# Response regulator protein VraR (vraR), Staphylococcus aureus

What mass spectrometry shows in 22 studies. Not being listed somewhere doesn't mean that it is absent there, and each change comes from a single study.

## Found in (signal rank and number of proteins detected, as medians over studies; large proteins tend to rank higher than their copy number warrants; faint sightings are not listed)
* cultured cells; no. 480 of 1300 (21 studies, middle half 440 to 590)

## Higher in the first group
* vancomycin (8 µg/mL, 30 min) vs untreated, in cultures of vancomycin-intermediate Staphylococcus aureus strain JKD6008 grown in Mueller-Hinton medium: 2.4× (n=3)
* 3.13 µM I16 vs DMSO, exponential phase, in Staphylococcus aureus NCTC 8325 cultures in exponential growth phase: 2.4× (n=3)
* 3.13 µM I16 vs DMSO, stationary phase, in Staphylococcus aureus NCTC 8325 cultures in stationary growth phase: 2.1× (n=3)
* 6 µM L15 (5 h) vs DMSO, in Staphylococcus aureus USA300 Lac (JE2) cells: 9.3× (n=4)
* SS1045B (0.5 uM, 18 h) vs DMSO vehicle, in culture supernatant (secretome) of methicillin-resistant Staphylococcus aureus MRSA-1369 grown in chemically defined medium: 2.5× (n=3)
* cefazolin (16 µg/mL) vs untreated, in Staphylococcus aureus USA300 JE2 cultures in BHI broth: 2.8× (n=3)

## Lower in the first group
* growth in milk vs growth on BHI, in Staphylococcus aureus JE2 (MRSA) cultures grown on agar: 1.8× (n=5)